# Xenopus tropicalis tubb – Tubulin beta chain

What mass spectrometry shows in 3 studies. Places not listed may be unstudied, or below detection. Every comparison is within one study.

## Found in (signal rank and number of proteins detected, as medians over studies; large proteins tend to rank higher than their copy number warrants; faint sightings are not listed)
• toe tip | rank 180 of 2300 (1 study)
• back skin | rank 240 of 2100 (1 study)
• embryo | rank 600 of 1900 (1 study)
• toe tip with claw | rank 820 of 2100 (1 study)

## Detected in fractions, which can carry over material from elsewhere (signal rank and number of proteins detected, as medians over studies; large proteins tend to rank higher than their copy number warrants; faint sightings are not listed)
• skin, stratum corneum | rank 26 of 1200 (1 study)

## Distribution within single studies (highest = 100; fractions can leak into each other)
• back skin 100, toe tip 95, toe tip with claw 15

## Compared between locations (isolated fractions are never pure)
• Xenopus tropicalis; clawed inner toe tips vs back skin: 6.7× lower (n=3)